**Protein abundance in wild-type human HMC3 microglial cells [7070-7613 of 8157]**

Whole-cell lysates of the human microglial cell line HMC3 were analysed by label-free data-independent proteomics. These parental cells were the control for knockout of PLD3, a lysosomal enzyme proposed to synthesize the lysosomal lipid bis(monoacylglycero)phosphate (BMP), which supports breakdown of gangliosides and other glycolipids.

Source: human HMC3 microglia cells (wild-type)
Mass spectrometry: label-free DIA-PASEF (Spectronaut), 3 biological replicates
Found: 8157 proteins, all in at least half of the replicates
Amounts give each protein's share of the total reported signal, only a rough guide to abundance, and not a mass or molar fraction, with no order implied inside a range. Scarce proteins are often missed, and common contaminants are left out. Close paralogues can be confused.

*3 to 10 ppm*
AAMDC, Mth938 domain-containing protein
ABCD1, ATP-binding cassette sub-family D member 1
ABCD4, Lysosomal cobalamin transporter ABCD4
ABCG2, Broad substrate specificity ATP-binding cassette transporter ABCG2
ABHD16A, Phosphatidylserine lipase ABHD16A
ABHD17A, Alpha/beta hydrolase domain-containing protein 17A
ABITRAM, Protein Abitram
ACTRT3, Actin-related protein T3
ACVR1, Activin receptor type-1
ACYP2, Acylphosphatase-2
ADAMTS12, A disintegrin and metalloproteinase with thrombospondin motifs 12
ADAMTSL4, ADAMTS-like protein 4
ADAT2, tRNA-specific adenosine deaminase 2
AFG1L, AFG1-like ATPase
AFMID, Kynurenine formamidase
AGAP3, Arf-GAP with GTPase, ANK repeat and PH domain-containing protein 3
AIFM2, Ferroptosis suppressor protein 1
AKR1C3, Aldo-keto reductase family 1 member C3
ALKBH2, DNA oxidative demethylase ALKBH2
ALKBH6, Probable RNA/DNA demethylase ALKBH6
AMOT, Angiomotin
ANGEL1, Protein angel homolog 1
ANKRD40, Ankyrin repeat domain-containing protein 40
AP1AR, AP-1 complex-associated regulatory protein
APBA2, Amyloid-beta A4 precursor protein-binding family A member 2
APEX2, DNA-(apurinic or apyrimidinic site) endonuclease 2
ARHGAP21, Rho GTPase-activating protein 21
ARHGAP42, Rho GTPase-activating protein 42
ARID5B, AT-rich interactive domain-containing protein 5B
ARMC7, Armadillo repeat-containing protein 7
ARMCX5, Armadillo repeat-containing X-linked protein 5
ARSK, Arylsulfatase K
ASB1, Ankyrin repeat and SOCS box protein 1
ASB9, Ankyrin repeat and SOCS box protein 9
ASNSD1, Asparagine synthetase domain-containing protein 1
ASPHD2, Aspartate beta-hydroxylase domain-containing protein 2
ATAT1, Alpha-tubulin N-acetyltransferase 1
ATG14, Beclin 1-associated autophagy-related key regulator
ATG4A, Cysteine protease ATG4A
ATP5IF1, ATPase inhibitor, mitochondrial
ATXN7, Ataxin-7
ATXN7L2, Ataxin 7 like 2
ATXN7L3, Ataxin-7-like protein 3
AXIN1, Axin-1
B3KM58, glutaminase
B4DKV5, cDNA FLJ55614
B4DYK7, cDNA FLJ50296, highly similar to Homo sapiens mitogen activated protein kinase binding protein 1 (MAPKBP1), mRNA
B4GALT1, Beta-1,4-galactosyltransferase 1
BAG1, BAG family molecular chaperone regulator 1
BBS7, BBSome complex member BBS7
BCL9, B-cell CLL/lymphoma 9 protein
BDH2, Dehydrogenase/reductase SDR family member 6
BLOC1S5, Biogenesis of lysosome-related organelles complex 1 subunit 5
BLZF1, Golgin-45
BMPR1A, Bone morphogenetic protein receptor type-1A
BNIP3L, BCL2/adenovirus E1B 19 kDa protein-interacting protein 3-like
BPGM, Bisphosphoglycerate mutase
BRWD3, Bromodomain and WD repeat-containing protein 3
BTBD1, BTB/POZ domain-containing protein 1
C19orf53, Chromosome 19 open reading frame 53
C1GALT1C1, C1GALT1-specific chaperone 1
C1orf43, Protein C1orf43
C6orf132, Uncharacterized protein C6orf132
C6orf62, Uncharacterized protein C6orf62
C6orf89, Bombesin receptor-activated protein C6orf89
CACNB3, Voltage-dependent L-type calcium channel subunit beta-3
CAMKK1, Calcium/calmodulin-dependent protein kinase kinase 1
CARMIL2, Capping protein, Arp2/3 and myosin-I linker protein 2
CARNMT1, Carnosine N-methyltransferase
CBFB, Core-binding factor, beta subunit, isoform CRA_a
CBR4, 3-oxoacyl-[acyl-carrier-protein] reductase
CCDC14, Coiled-coil domain-containing protein 14
CCDC174, Coiled-coil domain-containing protein 174
CCDC77, Coiled-coil domain-containing protein 77
CCDC80, Coiled-coil domain-containing protein 80
CCDC91, Coiled-coil domain-containing protein 91
CCPG1, Cell cycle progression protein 1
CD99L2, CD99 antigen-like protein 2
CDH3, Cadherin-3
CDKL5, Cyclin-dependent kinase-like 5
CELSR2, Cadherin EGF LAG seven-pass G-type receptor 2
CEP128, Centrosomal protein of 128 kDa
CEP95, Centrosomal protein of 95 kDa
CFAP418, Cilia- and flagella-associated protein 418
CGNL1, Cingulin-like protein 1
CHCHD7, Coiled-coil-helix-coiled-coil-helix domain-containing protein 7
CHD9, Chromodomain-helicase-DNA-binding protein 9
CHPF, Chondroitin sulfate synthase 2
CHPF2, Chondroitin sulfate glucuronyltransferase
CHST3, Carbohydrate sulfotransferase 3
CISD3, CDGSH iron-sulfur domain-containing protein 3, mitochondrial
CLCN6, H(+)/Cl(-) exchange transporter 6
CLYBL, Citramalyl-CoA lyase, mitochondrial
CNTROB, Centrobin
COL11A1, Collagen alpha-1(XI) chain
COL1A2, Collagen alpha-2(I) chain
COL8A1, Collagen alpha-1(VIII) chain
COQ2, 4-hydroxybenzoate polyprenyltransferase, mitochondrial
CRAMP1, Protein cramped-like
CREB3L1, Cyclic AMP-responsive element-binding protein 3-like protein 1
CRIPT, Cysteine-rich PDZ-binding protein
CSF1, Macrophage colony-stimulating factor 1
CTH, Cystathionine gamma-lyase
DAAM1, Disheveled-associated activator of morphogenesis 1
DCAF10, DDB1- and CUL4-associated factor 10
DCBLD1, Discoidin, CUB and LCCL domain-containing protein 1
DCHS1, Protocadherin-16
DCLRE1A, DNA cross-link repair 1A protein
DCP2, m7GpppN-mRNA hydrolase
DDHD1, Phospholipase DDHD1
DDIT4, DNA damage-inducible transcript 4 protein
DDR1, Epithelial discoidin domain-containing receptor 1
DENND2A, DENN domain-containing protein 2A
DENND4B, DENN domain-containing protein 4B
DEPTOR, DEP domain-containing mTOR-interacting protein
DHRS13, Dehydrogenase/reductase SDR family member 13
DHX32, Putative pre-mRNA-splicing factor ATP-dependent RNA helicase DHX32
DNAJC15, DnaJ homolog subfamily C member 15
DNAJC16, DnaJ homolog subfamily C member 16
DNM3, Dynamin-3
DNMT3B, DNA (cytosine-5)-methyltransferase 3B
DPH3, Diphthamide biosynthesis protein 3
DPH7, Diphthine methyltransferase
DPY19L4, Probable C-mannosyltransferase DPY19L4
DSE, Dermatan-sulfate epimerase
DTWD2, tRNA-uridine aminocarboxypropyltransferase 2
DTX2, E3 ubiquitin-protein ligase
DXO, Decapping and exoribonuclease protein
DYM, Dymeclin
DYNC2I1, Cytoplasmic dynein 2 intermediate chain 1
E2F4, Transcription factor E2F4
E5KP25, Adenine DNA glycosylase
EAF1, ELL-associated factor 1
EEF1AKMT2, EEF1A lysine methyltransferase 2
EEF2KMT, Protein-lysine N-methyltransferase EEF2KMT
EFEMP2, EGF-containing fibulin-like extracellular matrix protein 2
ELF1, ETS-related transcription factor Elf-1
ELFN2, Protein phosphatase 1 regulatory subunit 29
ELL2, RNA polymerase II elongation factor ELL2
EME1, Structure-specific endonuclease subunit EME1
EML1, Echinoderm microtubule-associated protein-like 1
EML2, Echinoderm microtubule-associated protein-like 2
ENDOV, Endonuclease V
EOGT, EGF domain-specific O-linked N-acetylglucosamine transferase
ERBB2, Receptor tyrosine-protein kinase erbB-2
ERCC8, DNA excision repair protein ERCC-8
ERICH5, Glutamate-rich protein 5
ERRFI1, ERBB receptor feedback inhibitor 1
ERVK3-1, Endogenous retrovirus group K3 member 1
ETAA1, Ewing's tumor-associated antigen 1
ETV3, ETS translocation variant 3
ETV5, ETS translocation variant 5
ETV6, Transcription factor ETV6
EURL, Protein EURL homolog
EVI5L, EVI5-like protein
EXT1, Exostosin-1
EXTL2, Exostosin-like 2
F3, Tissue factor
F5H6I7, cDNA FLJ58636, moderately similar to Atlastin
FAAP20, Fanconi anemia core complex-associated protein 20
FAM107B, Protein FAM107B
FAM117A, Protein FAM117A
FAM185A, Protein FAM185A
FAM20B, Glycosaminoglycan xylosylkinase
FAM234B, Protein FAM234B
FAM241B, Protein FAM241B
FASTK, Fas-activated serine/threonine kinase
FAT4, Protocadherin Fat 4
FBXO31, F-box only protein 31
FBXO33, F-box only protein 33
FBXW2, F-box/WD repeat-containing protein 2
FCHSD2, F-BAR and double SH3 domains protein 2
FCSK, L-fucose kinase
FHIP1A, FHF complex subunit HOOK-interacting protein 1A
FLI1, Friend leukemia integration 1 transcription factor
FOXC2, Forkhead box protein C2
FRA10AC1, Protein FRA10AC1
FRMD5, FERM domain-containing protein 5
FRS2, Fibroblast growth factor receptor substrate 2
FURIN, Furin
GAB1, GRB2-associated-binding protein 1
GARRE1, Granule associated Rac and RHOG effector protein 1
GAS2L3, GAS2-like protein 3
GEN1, Flap endonuclease GEN homolog 1
GGPS1, Geranylgeranyl pyrophosphate synthase
GGT7, Glutathione hydrolase 7
GJA1, Gap junction alpha-1 protein
GLDC, Glycine dehydrogenase (decarboxylating), mitochondrial
GLIPR1, Glioma pathogenesis-related protein 1
GLUL, Glutamine synthetase
GMCL1, Germ cell-less protein-like 1
GMIP, GEM-interacting protein
GNB5, Guanine nucleotide-binding protein subunit beta-5
GNG11, Guanine nucleotide-binding protein G(I)/G(S)/G(O) subunit gamma-11
GPS2, G protein pathway suppressor 2
GPSM2, G-protein-signaling modulator 2
GRAMD4, GRAM domain-containing protein 4
GRB14, Growth factor receptor-bound protein 14
GSTM4, glutathione transferase
GYG2, Glycogenin-2
GZF1, GDNF-inducible zinc finger protein 1
HACD1, Very-long-chain (3R)-3-hydroxyacyl-CoA dehydratase 1
HACD2, Very-long-chain (3R)-3-hydroxyacyl-CoA dehydratase 2
HMBOX1, Homeobox-containing protein 1
HMGN4, High mobility group nucleosome-binding domain-containing protein 4
HMGN5, High mobility group nucleosome-binding domain-containing protein 5
HMHA1, HMHA1 protein
HOMER1, Homer protein homolog 1
HROB, Homologous recombination OB-fold protein
HSPA6, Heat shock 70 kDa protein 6
HYAL2, Hyaluronidase-2
HYCC2, Hyccin 2
HYI, Putative hydroxypyruvate isomerase
IBTK, Inhibitor of Bruton tyrosine kinase
IFT22, Intraflagellar transport protein 22 homolog
IFT88, Intraflagellar transport protein 88 homolog
INIP, SOSS complex subunit C
IPMK, Inositol polyphosphate multikinase
IRAK4, Interleukin-1 receptor-associated kinase 4
IRF1, Interferon regulatory factor 1
IRF2, Interferon regulatory factor 2
ITGA2, Integrin alpha-2
JADE2, Jade family PHD finger 2
JAG1, Protein jagged-1
JRK, Jerky protein homolog
JRKL, Jerky protein homolog-like
KALRN, Kalirin
KAT14, Cysteine-rich protein 2-binding protein
KBTBD2, Kelch repeat and BTB domain-containing protein 2
KCTD2, BTB/POZ domain-containing protein KCTD2
KCTD20, BTB/POZ domain-containing protein KCTD20
KCTD4, BTB/POZ domain-containing protein KCTD4
KDM2B, Lysine-specific demethylase 2B
KIAA0586, Protein TALPID3
KIAA0930, Uncharacterized protein KIAA0930
KISS1, Metastasis-suppressor KiSS-1
KLF16, Krueppel-like factor 16
KLHL42, Kelch-like protein 42
LCORL, Ligand-dependent nuclear receptor corepressor-like protein
LENG1, Leukocyte receptor cluster member 1
LIMK1, LIM domain kinase 1
LIMS2, LIM and senescent cell antigen-like-containing domain protein 2
LOC122526780, Uncharacterized protein
LPAR1, Lysophosphatidic acid receptor 1
LPIN2, Phosphatidate phosphatase LPIN2
LRP4, Low-density lipoprotein receptor-related protein 4
LRP6, Low-density lipoprotein receptor-related protein 6
LRRC58, Leucine-rich repeat-containing protein 58
LSM10, U7 snRNA-associated Sm-like protein LSm10
LSM11, U7 snRNA-associated Sm-like protein LSm11
MAGEF1, Melanoma-associated antigen F1
MAN1B1, Endoplasmic reticulum mannosyl-oligosaccharide 1,2-alpha-mannosidase
MAN2C1, Alpha-mannosidase 2C1
MAP3K1, Mitogen-activated protein kinase kinase kinase 1
MAP3K15, Mitogen-activated protein kinase kinase kinase 15
MAP3K5, Mitogen-activated protein kinase kinase kinase 5
MAPK6, Mitogen-activated protein kinase 6
MAPKAPK3, MAP kinase-activated protein kinase 3
MAPKAPK5, MAP kinase-activated protein kinase 5
MAST3, Microtubule-associated serine/threonine-protein kinase 3
MAZ, Myc-associated zinc finger protein
MBTD1, MBT domain-containing protein 1
MBTPS1, Membrane-bound transcription factor site-1 protease
MCOLN1, Mucolipin-1
MCRIP2, MAPK regulated corepressor interacting protein 2
MDM2, MDM2 protein
MED26, Mediator of RNA polymerase II transcription subunit 26
MEGF9, Multiple epidermal growth factor-like domains protein 9
MEIS1, Homeobox protein Meis1
METAP1D, Methionine aminopeptidase 1D, mitochondrial
METTL9, Protein-L-histidine N-pros-methyltransferase
MGAT5B, Alpha-1,6-mannosylglycoprotein 6-beta-N-acetylglucosaminyltransferase B
MGRN1, E3 ubiquitin-protein ligase MGRN1
MIB2, E3 ubiquitin-protein ligase MIB2
MICALL2, MICAL-like protein 2
MIEF2, Mitochondrial dynamics protein MID49
MIIP, Migration and invasion-inhibitory protein
MLH3, DNA mismatch repair protein Mlh3
MPC2, Mitochondrial pyruvate carrier 2
MRNIP, MRN complex-interacting protein
MSANTD2, Myb/SANT-like DNA-binding domain-containing protein 2
MSANTD7, Myb/SANT-like DNA-binding domain-containing protein 7
MSL2, E3 ubiquitin-protein ligase MSL2
MTFP1, Mitochondrial fission process protein 1
MTHFSD, Methenyltetrahydrofolate synthase domain-containing protein
MTIF3, Translation initiation factor IF-3, mitochondrial
MTRF1L, Peptide chain release factor 1-like, mitochondrial
MUL1, Mitochondrial ubiquitin ligase activator of NFKB 1
MYBL1, Myb-related protein A
MYO9A, Unconventional myosin-IXa
MYRF, Myelin regulatory factor
N4BP2, NEDD4-binding protein 2
NAA16, N-alpha-acetyltransferase 16, NatA auxiliary subunit
NAA80, N-alpha-acetyltransferase 80
NAAA, N-acylethanolamine-hydrolyzing acid amidase
NAGPA, N-acetylglucosamine-1-phosphodiester alpha-N-acetylglucosaminidase
NAV2, Neuron navigator 2
NAV3, Neuron navigator 3
NBPF26, NBPF family member NBPF26
NCOA7, Nuclear receptor coactivator 7
NDUFB7, NADH dehydrogenase [ubiquinone] 1 beta subcomplex subunit 7
NEGR1, Neuronal growth regulator 1
NEIL3, Endonuclease 8-like 3
NEK4, Serine/threonine-protein kinase Nek4
NFKBIA, NF-kappa-B inhibitor alpha
NFKBIL1, NF-kappa-B inhibitor-like protein 1
NGRN, Neugrin
NHLRC3, NHL repeat-containing protein 3
NHS, Actin remodeling regulator NHS
NKAPD1, Uncharacterized protein NKAPD1
NLGN2, Neuroligin-2
NLRP10, NACHT, LRR and PYD domains-containing protein 10
NOVA1, RNA-binding protein Nova-1
NPHP4, Nephrocystin-4
NPRL2, GATOR1 complex protein NPRL2
NQO2, Ribosyldihydronicotinamide dehydrogenase [quinone]
NRGN, Neurogranin
NSMCE2, E3 SUMO-protein ligase NSE2
NTAN1, Protein N-terminal asparagine amidohydrolase
NUS1, Dehydrodolichyl diphosphate synthase complex subunit NUS1
OAS1, 2'-5'-oligoadenylate synthase 1
OASL, 2'-5'-oligoadenylate synthase-like protein
OLFML2A, Olfactomedin-like protein 2A
OSBPL7, Oxysterol-binding protein-related protein 7
OSCP1, Protein OSCP1
OTX1, Homeobox protein OTX1
PABIR1, PPP2R1A-PPP2R2A-interacting phosphatase regulator 1
PABPN1, Polyadenylate-binding protein 2
PAN2, PAN2-PAN3 deadenylation complex catalytic subunit PAN2
PANK3, Pantothenate kinase 3
PCBP4, Poly(rC)-binding protein 4
PCGF1, Polycomb group RING finger protein 1
PCMTD1, Protein-L-isoaspartate O-methyltransferase domain-containing protein 1
PDE8A, High affinity cAMP-specific and IBMX-insensitive 3',5'-cyclic phosphodiesterase 8A
PDGFC, Platelet-derived growth factor C
PDSS2, All trans-polyprenyl-diphosphate synthase PDSS2
PET117, Protein PET117 homolog, mitochondrial
PEX12, Peroxisome assembly protein 12
PFKFB4, 6-phosphofructo-2-kinase/fructose-2,6-bisphosphatase 4
PHACTR2, Phosphatase and actin regulator 2
PHF20L1, PHD finger protein 20-like protein 1
PHKA1, Phosphorylase b kinase regulatory subunit alpha, skeletal muscle isoform
PHLPP2, PH domain leucine-rich repeat-containing protein phosphatase 2
PHYHD1, Phytanoyl-CoA dioxygenase domain-containing protein 1
PICK1, PRKCA-binding protein
PIMREG, Protein PIMREG
PKIG, cAMP-dependent protein kinase inhibitor gamma
PKMYT1, Membrane-associated tyrosine- and threonine-specific cdc2-inhibitory kinase
PLA2G12A, Group XIIA secretory phospholipase A2
PLAT, Tissue-type plasminogen activator
PNMA1, Paraneoplastic antigen Ma1
POC1A, POC1 centriolar protein homolog A
POLH, DNA polymerase eta
PPFIA3, Liprin-alpha-3
PPFIBP2, Liprin-beta-2
PPP1R16A, Protein phosphatase 1 regulatory subunit 16A
PPP2R3B, Serine/threonine-protein phosphatase 2A regulatory subunit B'' subunit beta
PPTC7, Protein phosphatase PTC7 homolog
PRDM11, PR/SET domain 11
PRELID3B, PRELI domain containing protein 3B
PREX1, Phosphatidylinositol 3,4,5-trisphosphate-dependent Rac exchanger 1 protein
PRKAG2, 5'-AMP-activated protein kinase subunit gamma-2
PRR36, Proline-rich protein 36
PRR5L, Proline-rich protein 5-like
PSEN1, Presenilin
PTPRS, Receptor-type tyrosine-protein phosphatase S
PYROXD1, Pyridine nucleotide-disulfide oxidoreductase domain-containing protein 1
QSOX1, Sulfhydryl oxidase 1
RALGAPA2, Ral GTPase-activating protein subunit alpha-2
RAMP2, Receptor activity-modifying protein 2
RAP1GAP, Rap1 GTPase-activating protein 1
RASSF3, Ras association domain-containing protein 3
RASSF8, Ras association domain-containing protein 8
RBBP8, DNA endonuclease RBBP8
RBCK1, RanBP-type and C3HC4-type zinc finger-containing protein 1
RBL2, Retinoblastoma-like protein 2
RCOR2, REST corepressor 2
REL, Proto-oncogene c-Rel
RELB, Transcription factor RelB
RELT, Tumor necrosis factor receptor superfamily member 19L
RESF1, Retroelement silencing factor 1
REST, RE1-silencing transcription factor
RETREG2, Reticulophagy regulator 2
RGS12, Regulator of G-protein signaling 12
RGS17, Regulator of G-protein signaling 17
RHOF, Rho-related GTP-binding protein RhoF
RLIM, E3 ubiquitin-protein ligase RLIM
RNASEH1, Ribonuclease H1
RNF4, E3 ubiquitin-protein ligase RNF4
RNF7, RING-box protein 2
RNPC3, RNA-binding region-containing protein 3
ROBO3, Roundabout homolog 3
RPAP2, Putative RNA polymerase II subunit B1 CTD phosphatase RPAP2
RPGRIP1L, Protein fantom
RPL22L1, Ribosomal protein eL22-like
RUFY3, Protein RUFY3
RWDD2A, RWD domain-containing protein 2A
S100PBP, S100P-binding protein
SAMD8, Sterile alpha motif domain containing 8
SAMD9L, Sterile alpha motif domain-containing protein 9-like
SASS6, Spindle assembly abnormal protein 6 homolog
SBNO2, Protein strawberry notch homolog 2
SCAP, Sterol regulatory element-binding protein cleavage-activating protein
SCMH1, Polycomb protein SCMH1
SDCCAG8, Serologically defined colon cancer antigen 8
SELENOS, Selenoprotein S
SEMA4B, Semaphorin-4B
SENP8, Sentrin-specific protease 8
SERPINB9, Serpin B9
SETD1B, Histone-lysine N-methyltransferase SETD1B
SFXN4, Sideroflexin-4
SGK2, Serine/threonine-protein kinase Sgk2
SGSM3, Small G protein signaling modulator 3
SH2B3, SH2B adapter protein 3
SHANK2, SH3 and multiple ankyrin repeat domains protein 2
SHQ1, Protein SHQ1 homolog
SINHCAF, SIN3-HDAC complex-associated factor
SIVA1, Apoptosis regulatory protein Siva
SIX4, Homeobox protein SIX4
SIX5, Homeobox protein SIX5
SKA2, Spindle and kinetochore-associated protein 2
SLC12A6, Solute carrier family 12 member 6
SLC25A25, Mitochondrial adenyl nucleotide antiporter SLC25A25
SLC25A36, Solute carrier family 25 member 36
SLC25A46, Mitochondrial outer membrane protein SLC25A46
SLC26A11, Sodium-independent sulfate anion transporter
SLC26A6, Solute carrier family 26 member 6
SLC2A4RG, SLC2A4 regulator
SLC30A5, Proton-coupled zinc antiporter SLC30A5
SLC35A4, SLC35A4 upstream open reading frame protein
SLX4, Structure-specific endonuclease subunit SLX4
SNAPC4, snRNA-activating protein complex subunit 4
SNRNP48, U11/U12 small nuclear ribonucleoprotein 48 kDa protein
SNX13, Sorting nexin-13
SNX25, Sorting nexin 25
SP140L, Nuclear body protein SP140-like protein
SPOP, Speckle-type POZ protein
SPRYD3, SPRY domain-containing protein 3
SREK1IP1, Protein SREK1IP1
SRSF8, Serine/arginine-rich splicing factor 8
SS18, Synovial sarcoma translocation, chromosome 18, isoform CRA_b
SSH1, Protein phosphatase Slingshot homolog 1
ST7, Suppressor of tumorigenicity 7 protein
STARD5, StAR-related lipid transfer protein 5
STIL, STIL centriolar assembly protein
STK17B, Serine/threonine-protein kinase 17B
STK33, Serine/threonine-protein kinase 33
STN1, CST complex subunit STN1
STOX2, Storkhead-box protein 2
STX11, Syntaxin-11
SUSD2, Sushi domain-containing protein 2
SUV39H2, Histone-lysine N-methyltransferase SUV39H2
SZT2, KICSTOR complex protein SZT2
TACC2, Transforming acidic coiled-coil-containing protein 2
TANK, TRAF family member-associated NF-kappa-B activator
TAPT1, Transmembrane anterior posterior transformation protein 1 homolog
TARS3, Threonine--tRNA ligase 2, cytoplasmic
TAX1BP1, Tax1-binding protein 1
TBX3, T-box transcription factor TBX3
TCEAL9, Transcription elongation factor A protein-like 9
TDG, G/T mismatch-specific thymine DNA glycosylase
TEGT, Bax inhibitor 1
TENT2, Poly(A) RNA polymerase GLD2
TFEB, Transcription factor EB
TGIF1, Homeobox protein TGIF1
THAP4, Peroxynitrite isomerase THAP4
THEM4, Acyl-coenzyme A thioesterase THEM4
TIMM10B, Mitochondrial import inner membrane translocase subunit Tim10 B
TLE4, Transducin-like enhancer protein 4
TMCC3, Transmembrane and coiled-coil domain protein 3
TMEM102, Transmembrane protein 102
TMEM106C, Transmembrane protein 106C
TMEM127, Transmembrane protein 127
TMEM132A, Transmembrane protein 132A
TMEM168, Transmembrane protein 168
TMEM242, Transmembrane protein 242
TMEM94, Transmembrane protein 94
TMEM9B, Transmembrane protein 9B
TNIK, TRAF2 and NCK-interacting protein kinase
TNIP2, TNFAIP3-interacting protein 2
TNRC18, Trinucleotide repeat-containing gene 18 protein
TOPORS, E3 ubiquitin-protein ligase Topors
TPGS1, Tubulin polyglutamylase complex subunit 1
TRAK2, Trafficking kinesin-binding protein 2
TRIM13, E3 ubiquitin-protein ligase TRIM13
TRIM14, Tripartite motif-containing protein 14
TRIM23, E3 ubiquitin-protein ligase TRIM23
TRIM62, E3 ubiquitin-protein ligase TRIM62
TRIM68, E3 ubiquitin-protein ligase TRIM68
TRO, Trophinin
TROAP, Tastin
TSC1, Hamartin
TTC13, Tetratricopeptide repeat protein 13
TTC31, TTC31 protein
TTC7B, Tetratricopeptide repeat protein 7B
TTLL5, Tubulin polyglutamylase TTLL5
TYSND1, Peroxisomal leader peptide-processing protease
UBL3, Ubiquitin-like protein 3
UBXN8, UBX domain-containing protein 8
ULBP3, UL16-binding protein 3
UNC93B1, Protein unc-93 homolog B1
UNKL, Unk like zinc finger
USP30, Ubiquitin carboxyl-terminal hydrolase 30
USP33, Ubiquitin carboxyl-terminal hydrolase 33
USP42, Ubiquitin carboxyl-terminal hydrolase 42
USP43, Ubiquitin carboxyl-terminal hydrolase 43
VAMP4, Vesicle-associated membrane protein 4
VAV3, Vav guanine nucleotide exchange factor 3
VLDLR, Very low-density lipoprotein receptor
VWA8, von Willebrand factor A domain-containing protein 8
WDR24, GATOR2 complex protein WDR24
WDR25, WD repeat-containing protein 25
WDR37, WD repeat-containing protein 37
WDR59, GATOR2 complex protein WDR59
WNT5B, Protein Wnt-5b
WSB2, WD repeat and SOCS box-containing protein 2
XYLT2, Xylosyltransferase 2
YAE1, Protein YAE1 homolog
YIPF4, Protein YIPF4
ZBED4, Zinc finger BED domain-containing protein 4
ZBTB14, Zinc finger and BTB domain-containing protein 14
ZBTB38, Zinc finger and BTB domain-containing protein 38
ZBTB4, Zinc finger and BTB domain-containing protein 4
ZBTB7A, Zinc finger and BTB domain-containing protein 7A
ZC3H3, Zinc finger CCCH domain-containing protein 3
ZDHHC6, Palmitoyltransferase ZDHHC6
ZFAND3, AN1-type zinc finger protein 3
ZFAND6, AN1-type zinc finger protein 6
ZFP36L1, mRNA decay activator protein ZFP36L1
ZMAT5, Zinc finger matrin-type protein 5
ZNF146, Zinc finger protein OZF
ZNF24, Zinc finger protein 24 (KOX 17), isoform CRA_b
ZNF268, Zinc finger protein 268
ZNF316, Zinc finger protein 316
ZNF362, Zinc finger protein 362
ZNF48, Zinc finger protein 48
ZNF518B, Zinc finger protein 518B
ZNF587, Zinc finger protein 587
ZNF646, Zinc finger protein 646
ZNF655, Zinc finger protein 655
ZNF746, Zinc finger protein 746
ZNF827, Zinc finger protein 827
ZNF888/ZNF28, Zinc finger protein 888
ZXDC, Zinc finger protein ZXDC